Aquaglyceroporin 1 (Tb927.6.1520) in Trypanosoma brucei

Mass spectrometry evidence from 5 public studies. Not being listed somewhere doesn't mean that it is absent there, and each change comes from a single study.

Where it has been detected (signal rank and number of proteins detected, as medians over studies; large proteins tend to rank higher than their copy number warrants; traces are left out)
* cultured cells | rank 480 of 3700 (4 studies, 270 to 1700)
* bloodstream form | rank 990 of 3900 (1 study)

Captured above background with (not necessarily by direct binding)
* streptavidin pull-downs from Trypanosoma brucei bloodstream forms | CARP3-BirA* proximity labelling vs control | quantified only in CARP3-BirA* (n=3)